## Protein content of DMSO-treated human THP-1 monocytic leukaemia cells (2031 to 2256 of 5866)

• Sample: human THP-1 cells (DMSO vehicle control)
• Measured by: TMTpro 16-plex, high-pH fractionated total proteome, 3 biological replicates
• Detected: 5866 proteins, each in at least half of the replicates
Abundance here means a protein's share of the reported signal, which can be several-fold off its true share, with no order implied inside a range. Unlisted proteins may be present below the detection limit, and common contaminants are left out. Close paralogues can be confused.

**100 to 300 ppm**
AARSD1 (Alanyl-tRNA editing protein Aarsd1); ABCB10 (ATP-binding cassette sub-family B member 10, mitochondrial); ACADS (Short-chain specific acyl-CoA dehydrogenase, mitochondrial); ACOT1 (Acyl-coenzyme A thioesterase 1); ACOX3 (Peroxisomal acyl-coenzyme A oxidase 3); AGFG1 (Arf-GAP domain and FG repeat-containing protein 1); AK1 (Adenylate kinase isoenzyme 1); AKR1C2 (Aldo-keto reductase family 1 member C2); AKT1 (RAC-alpha serine/threonine-protein kinase); ALDH5A1 (Succinate-semialdehyde dehydrogenase, mitochondrial); ALDH6A1 (Methylmalonate-semialdehyde/malonate-semialdehyde dehydrogenase [acylating], mitochondrial); ANAPC5 (Anaphase-promoting complex subunit 5); ANAPC7 (Anaphase-promoting complex subunit 7); APIP (Methylthioribulose-1-phosphate dehydratase); APRT (Adenine phosphoribosyltransferase); ARF6 (ADP-ribosylation factor 6); ARID3A (AT-rich interactive domain-containing protein 3A); ARPC3 (Actin-related protein 2/3 complex subunit 3); ASNS (Asparagine synthetase [glutamine-hydrolyzing]); ATG3 (Ubiquitin-like-conjugating enzyme ATG3); ATP5MG (ATP synthase F(0) complex subunit g, mitochondrial); AUP1 (Lipid droplet-regulating VLDL assembly factor AUP1).
BAG3 (BAG family molecular chaperone regulator 3); BCAS2 (Pre-mRNA-splicing factor SPF27); BCKDHB (2-oxoisovalerate dehydrogenase subunit beta, mitochondrial); BID (BH3-interacting domain death agonist); CAMK1 (Calcium/calmodulin-dependent protein kinase type 1); CAMSAP1 (Calmodulin-regulated spectrin-associated protein 1); CARM1 (Histone-arginine methyltransferase CARM1); CBFB (Core-binding factor subunit beta); CCDC22 (Coiled-coil domain-containing protein 22); CD47 (Leukocyte surface antigen CD47); CDC23 (Cell division cycle protein 23 homolog); CDK5 (Cyclin-dependent kinase 5); CDK5RAP3 (CDK5 regulatory subunit-associated protein 3); CDKN2AIP (CDKN2A-interacting protein); CDV3 (Protein CDV3 homolog); CEP43 (Centrosomal protein 43); CFDP1 (Craniofacial development protein 1); CHMP4A (Charged multivesicular body protein 4a); CLIP1 (CAP-Gly domain-containing linker protein 1); COPS6 (COP9 signalosome complex subunit 6); COPZ1 (Coatomer subunit zeta-1); CPNE2 (Copine-2).
CPPED1 (Serine/threonine-protein phosphatase CPPED1); CRK (Adapter molecule crk); CSNK2A2 (Casein kinase II subunit alpha'); CSTF2 (Cleavage stimulation factor subunit 2); CTPS2 (CTP synthase 2); CTSS (Cathepsin S); DCXR (L-xylulose reductase); DDX11 (ATP-dependent DNA helicase DDX11); DDX51 (ATP-dependent RNA helicase DDX51); DGLUCY (D-glutamate cyclase, mitochondrial); DIMT1 (Dimethyladenosine transferase); DNAJC11 (DnaJ homolog subfamily C member 11); DNAJC5 (DnaJ homolog subfamily C member 5); DPP7 (Dipeptidyl peptidase 2); ECD (Protein ecdysoneless homolog); EHMT2 (Histone-lysine N-methyltransferase EHMT2); EIF1 (Eukaryotic translation initiation factor 1); EIF2B4 (Translation initiation factor eIF2B subunit delta); ELMO1 (Engulfment and cell motility protein 1); ELP2 (Elongator complex protein 2); EMG1 (Ribosomal RNA small subunit methyltransferase NEP1); ENY2 (Transcription and mRNA export factor ENY2).
ERGIC3 (Endoplasmic reticulum-Golgi intermediate compartment protein 3); ESF1 (ESF1 homolog); EXOC4 (Exocyst complex component 4); EXOC5 (Exocyst complex component 5); EXOSC2 (Exosome complex component RRP4); FAM3C (Protein FAM3C); FCHO2 (F-BAR domain only protein 2); FOXP4 (Forkhead box protein P4); GCFC2 (Intron Large complex component GCFC2); GGA2 (ADP-ribosylation factor-binding protein GGA2); GINS4 (DNA replication complex GINS protein SLD5); GIT1 (ARF GTPase-activating protein GIT1); GMPPB (Mannose-1-phosphate guanylyltransferase catalytic subunit beta); GNA13 (Guanine nucleotide-binding protein subunit alpha-13); GNE (Bifunctional UDP-N-acetylglucosamine 2-epimerase/N-acetylmannosamine kinase); GSK3A (Glycogen synthase kinase-3 alpha); GSTCD (Glutathione S-transferase C-terminal domain-containing protein); GSTM1 (Glutathione S-transferase Mu 1); GTF2A1 (Transcription initiation factor IIA subunit 1); GTF3C4 (General transcription factor 3C polypeptide 4); GTPBP1 (GTP-binding protein 1); H1-2 (Histone H1.2).
H3C15 (Histone H3.2); HAUS4 (HAUS augmin-like complex subunit 4); HEBP2 (Heme-binding protein 2); HIBCH (3-hydroxyisobutyryl-CoA hydrolase, mitochondrial); INTS13 (Integrator complex subunit 13); IPO11 (Importin-11); IRF5 (Interferon regulatory factor 5); ITCH (E3 ubiquitin-protein ligase Itchy homolog); ITGA5 (Integrin alpha-5); KIF20A (Kinesin-like protein KIF20A); KIF23 (Kinesin-like protein KIF23); KPNA1 (Importin subunit alpha-5); KRI1 (Protein KRI1 homolog); KRR1 (KRR1 small subunit processome component homolog); LACTB (Serine beta-lactamase-like protein LACTB, mitochondrial); LARP7 (La-related protein 7); LGALS9 (Galectin-9); LRPAP1 (Alpha-2-macroglobulin receptor-associated protein); LSM14B (Protein LSM14 homolog B); MAD2L1 (Mitotic spindle assembly checkpoint protein MAD2A); MCU (Calcium uniporter protein, mitochondrial); MDC1 (Mediator of DNA damage checkpoint protein 1).
MED1 (Mediator of RNA polymerase II transcription subunit 1); MED12 (Mediator of RNA polymerase II transcription subunit 12); MED17 (Mediator of RNA polymerase II transcription subunit 17); MOB1B (MOB kinase activator 1B); MORC2 (ATPase MORC2); MPST (3-mercaptopyruvate sulfurtransferase); MRPL37 (Large ribosomal subunit protein mL37); MRPS23 (Small ribosomal subunit protein mS23); MRPS35 (Small ribosomal subunit protein mS35); MRRF (Ribosome-recycling factor, mitochondrial); MSTO1 (Protein misato homolog 1); MTCH2 (Mitochondrial carrier homolog 2); NCOR1 (Nuclear receptor corepressor 1); NDUFB7 (NADH dehydrogenase [ubiquinone] 1 beta subcomplex subunit 7); NLE1 (Notchless protein homolog 1); NMD3 (60S ribosomal export protein NMD3); NSFL1C (NSFL1 cofactor p47); NSMAF (Protein FAN); NUDCD3 (NudC domain-containing protein 3); NUDT1 (Oxidized purine nucleoside triphosphate hydrolase); NUDT2 (Bis(5'-nucleosyl)-tetraphosphatase [asymmetrical]); NUP37 (Nucleoporin Nup37).
PAIP2 (Polyadenylate-binding protein-interacting protein 2); PCID2 (PCI domain-containing protein 2); PCYOX1 (Prenylcysteine oxidase 1); PCYT2 (Ethanolamine-phosphate cytidylyltransferase); PIK3AP1 (Phosphoinositide 3-kinase adapter protein 1); PLEK (Pleckstrin); PLK1 (Serine/threonine-protein kinase PLK1); POFUT1 (GDP-fucose protein O-fucosyltransferase 1); POLE3 (DNA polymerase epsilon subunit 3); POLR2C (DNA-directed RNA polymerase II subunit RPB3); POLR3A (DNA-directed RNA polymerase III subunit RPC1); PPIP5K2 (Inositol hexakisphosphate and diphosphoinositol-pentakisphosphate kinase 2); PPP6C (Serine/threonine-protein phosphatase 6 catalytic subunit); PREX1 (Phosphatidylinositol 3,4,5-trisphosphate-dependent Rac exchanger 1 protein); PRKAG1 (5'-AMP-activated protein kinase subunit gamma-1); PRPF38B (Pre-mRNA-splicing factor 38B); PSMB8 (Proteasome subunit beta type-8); PTPN23 (Tyrosine-protein phosphatase non-receptor type 23); RAB13 (Ras-related protein Rab-13); RALA (Ras-related protein Ral-A); RANBP6 (Ran-binding protein 6); RBM12B (RNA-binding protein 12B).
RCL1 (RNA 3'-terminal phosphate cyclase-like protein); RECQL4 (ATP-dependent DNA helicase Q4); RER1 (Protein RER1); RFC2 (Replication factor C subunit 2); RHOG (Rho-related GTP-binding protein RhoG); RNPS1 (RNA-binding protein with serine-rich domain 1); ROCK1 (Rho-associated protein kinase 1); RPL38 (Large ribosomal subunit protein eL38); RPL7L1 (Ribosomal protein uL30-like); RPLP1 (Large ribosomal subunit protein P1); RPP30 (Ribonuclease P protein subunit p30); RPRD1A (Regulation of nuclear pre-mRNA domain-containing protein 1A); RSF1 (Remodeling and spacing factor 1); S100A9 (Protein S100-A9); SARS2 (Serine--tRNA ligase, mitochondrial); SCARB2 (Lysosome membrane protein 2); SCCPDH (Saccharopine dehydrogenase-like oxidoreductase); SCD (Stearoyl-CoA desaturase); SCYL2 (SCY1-like protein 2); SDAD1 (Protein SDA1 homolog); SEC24A (Protein transport protein Sec24A); SEC24B (Protein transport protein Sec24B).
SELENOH (Selenoprotein H); SEPHS1 (Selenide, water dikinase 1); SEPTIN11 (Septin-11); SETD1A (Histone-lysine N-methyltransferase SETD1A); SKA3 (Spindle and kinetochore-associated protein 3); SLC7A5 (Large neutral amino acids transporter small subunit 1); SMARCD2 (SWI/SNF-related matrix-associated actin-dependent regulator of chromatin subfamily D member 2); SMC5 (Structural maintenance of chromosomes protein 5); SNAP29 (Synaptosomal-associated protein 29); SPAG5 (Sperm-associated antigen 5); SPCS2 (Signal peptidase complex subunit 2); SPN (Leukosialin); SRI (Sorcin); SRSF5 (Serine/arginine-rich splicing factor 5); SRSF6 (Serine/arginine-rich splicing factor 6); SRSF7 (Serine/arginine-rich splicing factor 7); SSR1 (Translocon-associated protein subunit alpha); STK26 (Serine/threonine-protein kinase 26); STUB1 (E3 ubiquitin-protein ligase CHIP); SUMO3 (Small ubiquitin-related modifier 3); SUPV3L1 (ATP-dependent RNA helicase SUPV3L1, mitochondrial); SURF6 (Surfeit locus protein 6).
TAB1 (TGF-beta-activated kinase 1 and MAP3K7-binding protein 1); TCEA1 (Transcription elongation factor A protein 1); THADA (tRNA (32-2'-O)-methyltransferase regulator THADA); THOC3 (THO complex subunit 3); THOC5 (THO complex subunit 5); THUMPD3 (tRNA (guanine(6)-N(2))-methyltransferase THUMP3); TMEM30A (Cell cycle control protein 50A); TMEM43 (Transmembrane protein 43); TMT1B (Thiol S-methyltransferase TMT1B); TNKS1BP1 (182 kDa tankyrase-1-binding protein); TOPBP1 (DNA topoisomerase 2-binding protein 1); TP53RK (EKC/KEOPS complex subunit TP53RK); TPD52L2 (Tumor protein D54); TRIT1 (tRNA dimethylallyltransferase); UBE2V1 (Ubiquitin-conjugating enzyme E2 variant 1); UBE3C (Ubiquitin-protein ligase E3C); UBE4A (Ubiquitin conjugation factor E4 A); UBQLN1 (Ubiquilin-1); UFM1 (Ubiquitin-fold modifier 1); USP19 (Ubiquitin carboxyl-terminal hydrolase 19); VTA1 (Vacuolar protein sorting-associated protein VTA1 homolog); WDR18 (WD repeat-containing protein 18).
WDR26 (WD repeat-containing protein 26); WDR77 (Methylosome protein WDR77); WDR82 (WD repeat-containing protein 82); XRCC1 (DNA repair protein XRCC1); XRN1 (5'-3' exoribonuclease 1); ZNF217 (Zinc finger protein 217).